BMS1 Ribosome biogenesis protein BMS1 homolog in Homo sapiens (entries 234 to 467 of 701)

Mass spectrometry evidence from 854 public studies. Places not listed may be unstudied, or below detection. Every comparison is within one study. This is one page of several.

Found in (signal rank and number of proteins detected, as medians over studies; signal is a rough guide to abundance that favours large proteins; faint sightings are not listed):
• ACH-3P cells — no. 1300 of 2600 (1 study)
• hTERT RPE-1 cells — no. 2200 of 7800 (2 studies, 1500 to 3000)
• MOLM-13 cells — no. 1900 of 5800 (3 studies, 1700 to 2300)
• cervical squamous cell carcinoma cells — no. 2000 of 6300 (1 study)
• Ewing sarcoma xenograft tumors (Homo sapiens with Mus musculus) — no. 1900 of 5600 (1 study)
• PL-21 cells — no. 1900 of 5700 (1 study)
• NB4 cells — no. 1800 of 4900 (2 studies, 1600 to 1900)
• HepAD38 cells — no. 1700 of 4400 (1 study)
• RS4;11 cells — no. 2000 of 5800 (1 study)
• A375R cells — no. 1900 of 5600 (1 study)
• MV4-11 cells — no. 2100 of 6700 (5 studies, 1100 to 4300)
• OE33 cells — no. 1700 of 4600 (2 studies, 1300 to 2200)
• cholangiocytes — no. 2200 of 7500 (1 study)
• prostate cancer organoids — no. 2200 of 7100 (1 study)
• SK-N-SH cells (Homo sapiens with Severe acute respiratory syndrome coronavirus 2) — no. 1800 of 4600 (1 study)
• H460 cells — no. 1800 of 4800 (2 studies, 1600 to 2000)
• C-28/I2 cells — no. 1600 of 3800 (1 study)
• aortic endothelial cells — no. 2400 of 8600 (1 study)
• Huh7 cells (Homo sapiens with SARS coronavirus) — no. 2100 of 6500 (1 study)
• lung endothelial cells — no. 2400 of 8500 (1 study)
• Caco-2 cells — no. 1900 of 5200 (3 studies, 1800 to 3100)
• N/TERT keratinocytes — no. 1800 of 4700 (1 study)
• dermal microvascular endothelial cells — no. 2100 of 6700 (2 studies, 1300 to 3000)
• glioblastoma cells — no. 2200 of 7200 (3 studies, 1900 to 4900)
• urothelial tumor cells — no. 1600 of 3700 (1 study)
• ML-2 cells — no. 2000 of 5800 (1 study)
• T47D cells — no. 1900 of 5200 (6 studies, 720 to 3700)
• Patu-T cells — no. 1400 of 2800 (1 study)
• Panc-1 cells — no. 2100 of 6600 (5 studies, 1000 to 2800)
• giant cell tumor of bone cells — no. 2200 of 7000 (1 study)
• MCF7 and T47D cells — no. 2300 of 7400 (1 study)
• Caco-2 cells (Homo sapiens with Severe acute respiratory syndrome coronavirus 2) — no. 1900 of 5100 (4 studies, 1300 to 2100)
• WM239A cells — no. 2200 of 7200 (1 study)
• A549 cells (Homo sapiens with Severe acute respiratory syndrome coronavirus 2) — no. 1700 of 4100 (4 studies, 1500 to 2400)
• Calu-3 cells — no. 2300 of 7400 (2 studies, 1400 to 3200)
• NIH:OVCAR-3 cells — no. 1900 of 4900 (1 study)
• organotypic epidermis — no. 2200 of 6700 (1 study)
• Caki-1 cells — no. 1600 of 3400 (1 study)
• Calu-3 cells (Homo sapiens with Severe acute respiratory syndrome coronavirus 2) — no. 2300 of 7400 (4 studies, 1700 to 3200)
• HEK293 Flp-In cells — no. 2500 of 8400 (1 study)
• induced neurons — no. 2200 of 6700 (4 studies, 1700 to 3800)
• AC16 cells (Homo sapiens with Severe acute respiratory syndrome coronavirus 2) — no. 1800 of 4400 (1 study)
• Mono-Mac-6 cells — no. 2100 of 6000 (1 study)
• Ishikawa cells — no. 2200 of 6800 (1 study)
• NB1 cells — no. 2500 of 8300 (2 studies, 2400 to 2600)
• LS174T cells — no. 1900 of 4700 (2 studies, 1500 to 2200)
• THP-1 cells — no. 2100 of 5900 (13 studies, middle half 1800 to 2300)
• lentoid bodies — no. 2600 of 8700 (1 study)
• MM6 cells — no. 2100 of 5900 (1 study)
• Burkitt lymphoma tumor — no. 1900 of 4900 (1 study)
• melanoma — no. 2400 of 7300 (1 study)
• AsPC-1 cells — no. 2000 of 5300 (2 studies, 1600 to 2400)
• AML cells — no. 2100 of 5800 (4 studies, 1400 to 2700)
• BJ-5ta cells — no. 2200 of 6400 (1 study)
• BT-549 cells — no. 2300 of 7000 (3 studies, 1800 to 2900)
• BE(2)-C cells — no. 2100 of 5400 (2 studies, 2000 to 2200)
• breast — no. 2100 of 5900 (1 study)
• peripheral blood leukemia cells — no. 2100 of 5600 (3 studies, 1900 to 2300)
• THP-1 macrophages (Homo sapiens with Vaccinia virus) — no. 2400 of 7200 (1 study)
• osteosarcoma cells — no. 2400 of 7100 (1 study)
• SW1990 cells — no. 2400 of 7000 (1 study)
• H1299 cells — no. 2400 of 7300 (3 studies, 2400 to 3500)
• THP-1 cells (Homo sapiens with Semliki Forest virus) — no. 2000 of 4900 (1 study)
• OCI-AML3 cells — no. 1900 of 4300 (3 studies, 960 to 2300)
• 2102Ep cells — no. 1600 of 3200 (1 study)
• NCI-H2030 cells — no. 2100 of 5600 (2 studies, 2000 to 2300)
• CD8+ CAR-T cells — no. 2300 of 6400 (1 study)
• pericytes — no. 2300 of 6500 (1 study)
• exocrine pancreas parenchyma — no. 2200 of 5900 (1 study)
• dermal fibroblasts — no. 2300 of 6200 (4 studies, 1700 to 3900)
• RPE1 cells — no. 2000 of 4600 (3 studies, 1700 to 2600)
• HFF-1 cells (Homo sapiens with Human betaherpesvirus 5) — no. 2100 of 5100 (1 study)
• K029A cells — no. 2400 of 6600 (1 study)
• intrahepatic cholangiocarcinoma cell lines — no. 1500 of 2700 (1 study)
• BxPC-3 cells — no. 1700 of 3400 (2 studies)
• bone marrow plasma cells — no. 2300 of 5900 (1 study)
• HFFF2 cells (Homo sapiens with Human betaherpesvirus 5) — no. 2500 of 6800 (1 study)
• SW480 cells — no. 2400 of 6700 (8 studies, middle half 1300 to 2600)
• CaOV3 cells — no. 2100 of 5000 (1 study)
• enteroids — no. 2400 of 6300 (1 study)
• memory T cells — no. 2200 of 5500 (1 study)
• heart left ventricle — no. 1900 of 4000 (2 studies, 320 to 3500)
• RD cells (Homo sapiens with Enterovirus A71) — no. 1500 of 2600 (1 study)
• LN-18 cells — no. 1400 of 2300 (1 study)
• SK-MEL-2 cells — no. 2400 of 6600 (1 study)
• EA.hy926 cells — no. 2700 of 7900 (2 studies, 1700 to 3700)
• liver endothelial cells — no. 2800 of 8400 (1 study)
• JHOC-5 cells — no. 2500 of 6900 (2 studies, 2400 to 2600)
• HSC-6 cells — no. 1700 of 3200 (1 study)
• OVSAHO cells — no. 2200 of 5000 (1 study)
• MFM223 and MDA-MB-231 cells — no. 2500 of 6900 (1 study)
• HUVEC-CS cells — no. 2400 of 5900 (1 study)
• CD4+ CAR-T cells — no. 2200 of 5100 (1 study)
• WPMY-1 cells — no. 1700 of 3100 (1 study)
• SW1463 cells — no. 2900 of 8600 (1 study)
• 143B cells — no. 2100 of 4500 (1 study)
• AMO-1 cells — no. 2000 of 3900 (2 studies, 1400 to 2500)
• blood outgrowth endothelial cells — no. 2800 of 8300 (1 study)
• colon organoids — no. 2700 of 7500 (1 study)
• MM.1S cells — no. 2300 of 5600 (8 studies, middle half 1900 to 2600)
• iPSC-derived cardiomyocyte differentiation culture — no. 2100 of 4400 (1 study)
• ChiPS4 cells — no. 2000 of 3900 (1 study)
• SK-HEP-1 cells — no. 1900 of 3600 (1 study)
• cardiac endothelial cells — no. 2900 of 8400 (1 study)
• T cells — no. 2100 of 4600 (4 studies, 1400 to 3100)
• bronchial epithelial cells — no. 2200 of 4600 (2 studies, 550 to 3800)
• LPS141 cells — no. 2600 of 6600 (1 study)
• iPSC-derived cardioids — no. 2200 of 4600 (1 study)
• bladder cancer cell lines — no. 2300 of 4900 (1 study)
• NLF cells — no. 1900 of 3600 (1 study)
• endothelial cells — no. 2100 of 4300 (1 study)
• C3A cells — no. 1900 of 3400 (1 study)
• iPSC-derived macrophages — no. 2800 of 7200 (2 studies, 2300 to 3200)
• adipose-derived stem cells — no. 1800 of 3100 (1 study)
• SEM cells — no. 2900 of 8100 (1 study)
• HFF-1 cells — no. 2800 of 7200 (2 studies, 2300 to 3200)
• Ewing sarcoma cells — no. 2800 of 7300 (1 study)
• AML blasts — no. 2500 of 5800 (2 studies, 2300 to 2700)
• SiHa cells (Homo sapiens with Human papillomavirus type 16) — no. 2000 of 3900 (1 study)
• A549-ACE2 cells (Homo sapiens with Severe acute respiratory syndrome-related coronavirus) — no. 2500 of 5700 (1 study)
• peripheral blood mononuclear cells — no. 2600 of 6300 (3 studies, 2400 to 4300)
• mesangial cells — no. 2700 of 6800 (1 study)
• MNT-1 cells — no. 2500 of 5800 (2 studies, 2400 to 2600)
• SCC13 cells — no. 2200 of 4400 (1 study)
• SCC-25 cells — no. 1900 of 3300 (1 study)
• neuroblastoma cells — no. 2100 of 3800 (1 study)
• THP-1 macrophages — no. 2500 of 5500 (6 studies, 1200 to 3600)
• keratinocytes — no. 2200 of 4200 (3 studies, 2100 to 2800)
• hepatic stellate cells — no. 2700 of 6400 (1 study)
• KGN cells — no. 2100 of 3800 (2 studies, 1400 to 2800)
• cancer-associated fibroblasts — no. 2700 of 6700 (2 studies, 2600 to 2900)
• blastocyst — no. 2600 of 5800 (1 study)
• lung microvascular endothelial cells — no. 2300 of 4600 (1 study)
• Ramos cells — no. 2200 of 4300 (4 studies, 1100 to 2300)
• pericytes (Homo sapiens with Human immunodeficiency virus 1 with Severe acute respiratory syndrome coronavirus 2) — no. 2700 of 6500 (1 study)
• SK-N-BE(2)-C cells — no. 2300 of 4700 (1 study)
• Capan-2 cells — no. 2400 of 4900 (1 study)
• diffuse intrinsic pontine glioma cells — no. 1700 of 2600 (1 study)
• HPDE cells — no. 1700 of 2500 (1 study)
• valve interstitial cells — no. 2900 of 7600 (1 study)
• neural stem cells — no. 3100 of 8400 (2 studies)
• iPSC-derived neurons — no. 2800 of 6900 (5 studies, 1200 to 3800)
• H441 cells — no. 3000 of 7600 (3 studies, 2100 to 3000)
• NCI-H838 cells — no. 1900 of 3100 (1 study)
• epidermis — no. 1700 of 2600 (1 study)
• skeletal muscle fibers — no. 1900 of 3200 (1 study)
• lymphoma cell lines — no. 3300 of 9100 (1 study)
• medulloblastoma tumor — no. 3100 of 8300 (1 study)
• iPSC-derived myoblasts — no. 2600 of 5700 (1 study)
• NCI-H292 cells — no. 2700 of 6000 (1 study)
• SK-OV-3 cells — no. 2300 of 4400 (4 studies, 2000 to 2700)
• prostate tumor orthograft (Homo sapiens with Mus musculus) — no. 1900 of 3100 (1 study)
• pericytes (Homo sapiens with Severe acute respiratory syndrome coronavirus 2) — no. 2800 of 6500 (1 study)
• skin fibroblasts — no. 2200 of 4100 (5 studies, 1700 to 3000)
• Merkel cell carcinoma xenograft tumor (Homo sapiens with Mus musculus) — no. 3600 of 11000 (1 study)
• SK-N-SH cells — no. 2000 of 3300 (1 study)
• NT2-D1 cells — no. 2400 of 4800 (1 study)
• osteoblasts — no. 3000 of 7100 (1 study)
• Caki-2 cells — no. 2000 of 3300 (1 study)
• MRC-5 cells — no. 2400 of 4700 (2 studies, 1400 to 3400)
• BT-474 cells — no. 2700 of 5800 (4 studies, 910 to 4100)
• ECRF24 cells — no. 2000 of 3300 (1 study)
• astrocytes — no. 2700 of 5600 (1 study)
• hematopoietic stem cells — no. 2100 of 3500 (1 study)
• MKL-1 cells (Homo sapiens with Merkel cell polyomavirus) — no. 2200 of 3900 (1 study)
• HFFF2 cells — no. 2900 of 6700 (1 study)
• induced regulatory T cells — no. 2100 of 3500 (1 study)
• Panc 10.05 cells — no. 2700 of 5500 (1 study)
• SUP-T1 cells — no. 2000 of 3100 (1 study)
• SK-N-BE(2) cells — no. 2900 of 6600 (2 studies, 970 to 4900)
• H1792 cells — no. 1900 of 2900 (1 study)
• activated CD4+ T cells — no. 2100 of 3400 (1 study)
• astrocytes (Homo sapiens with Human immunodeficiency virus 1 with Severe acute respiratory syndrome coronavirus 2) — no. 2700 of 5600 (1 study)
• colorectal tumor — no. 3300 of 8000 (2 studies, 2400 to 4200)
• CD34+ bone marrow cells — no. 2300 of 4100 (1 study)
• KM12SM cells — no. 3000 of 6700 (1 study)
• PEER cells — no. 2100 of 3400 (1 study)
• coronary artery smooth muscle cells — no. 2300 of 4000 (1 study)
• endothelial colony forming cells — no. 3400 of 8300 (1 study)
• iPSC-derived podocytes — no. 2200 of 3400 (1 study)
• SK-N-SH cells (Homo sapiens with Japanese encephalitis virus) — no. 2100 of 3200 (1 study)
• Huh7 xenograft tumor (Homo sapiens with Mus musculus) — no. 2500 of 4400 (1 study)
• ovarian tumor — no. 3200 of 7300 (3 studies, 3200 to 4900)
• peripheral blood leukocytes — no. 2400 of 4100 (1 study)
• craniopharyngioma — no. 2800 of 5300 (1 study)
• luminal progenitor cells — no. 2900 of 5800 (1 study)
• H226 cells — no. 2100 of 3100 (1 study)
• trophectoderm stem cells — no. 2100 of 3000 (1 study)
• BT40 cells — no. 2600 of 4600 (1 study)
• tumor — no. 3000 of 6200 (1 study)
• MOLT-16 cells — no. 2200 of 3400 (1 study)
• UPMM3 cells — no. 2200 of 3200 (1 study)
• skin tumor — no. 3100 of 6500 (1 study)
• trophoblast stem cells — no. 2800 of 5200 (2 studies, 2500 to 3100)
• granulosa cells — no. 2800 of 5200 (2 studies, 2400 to 3100)
• gingival fibroblasts (Homo sapiens with Human alphaherpesvirus 1) — no. 2800 of 5200 (1 study)
• astrocytes (Homo sapiens with Severe acute respiratory syndrome coronavirus 2) — no. 2900 of 5600 (1 study)
• colon — no. 2900 of 5600 (2 studies, 1100 to 4600)
• AGS cells — no. 3100 of 6400 (2 studies, 2600 to 3600)
• HEK293A cells — no. 2600 of 4400 (1 study)
• CD4+CCR6+ T cells — no. 2700 of 5000 (1 study)
• dermal lymphatic endothelial cells — no. 2700 of 4600 (1 study)
• placenta barrier model — no. 3300 of 7000 (1 study)
• patient-derived tumoroids — no. 3200 of 6600 (1 study)
• pleura — no. 3000 of 5500 (1 study)
• KM12C cells — no. 3300 of 6800 (1 study)
• soleus muscle — no. 3000 of 5800 (1 study)
• pancreatic stellate cells — no. 2600 of 4200 (1 study)
• GSC456 glioblastoma stem cells — no. 3300 of 7000 (1 study)
• HSB-2 cells — no. 2300 of 3300 (1 study)
• CCRF-CEM cells — no. 2400 of 3600 (1 study)
• limbal epithelial stem cells — no. 2600 of 4100 (1 study)
• OMM2.5 cells — no. 2300 of 3400 (1 study)
• iPSC-derived neuronal cells — no. 3500 of 7600 (1 study)
• HEK293T cells (Homo sapiens with Severe acute respiratory syndrome coronavirus 2) — no. 2900 of 5200 (1 study)
• liver metastasis — no. 3400 of 7000 (1 study)
• mobilized peripheral blood CD34+ cells — no. 3700 of 8300 (1 study)
• brain microvascular endothelial cells — no. 2900 of 5100 (4 studies, 2600 to 3200)
• AC16 cells — no. 3300 of 6500 (2 studies, 2700 to 3900)
• NBL-S cells — no. 2500 of 3900 (1 study)
• iPSC-derived midbrain progenitor cells — no. 3300 of 6700 (1 study)
• RPTEC/TERT1 cells — no. 2600 of 4000 (1 study)
• HK-2 cells — no. 2800 of 4600 (2 studies, 2600 to 2900)
• WaGa cells (Homo sapiens with Merkel cell polyomavirus) — no. 2600 of 4000 (1 study)
• OKF6/TERT1 cells — no. 2600 of 4100 (1 study)
• EBC-1 cells — no. 3500 of 7100 (1 study)
• kidney organoids — no. 2700 of 4200 (1 study)
• HLE-B3 cells — no. 2800 of 4600 (1 study)
• MRC-5 cells (Homo sapiens with Simian adenovirus Y25 with Severe acute respiratory syndrome coronavirus 2) — no. 3200 of 5900 (1 study)
• medulloblastoma — no. 3600 of 7700 (2 studies, 3100 to 4200)
• HK-2 cells (Homo sapiens with Severe acute respiratory syndrome coronavirus 2) — no. 2700 of 4300 (1 study)
• iPSC-derived astrocytes — no. 3400 of 6800 (4 studies, 1400 to 4200)
• skin organoid epidermis — no. 3500 of 7100 (1 study)
• kidney — no. 3300 of 6400 (1 study)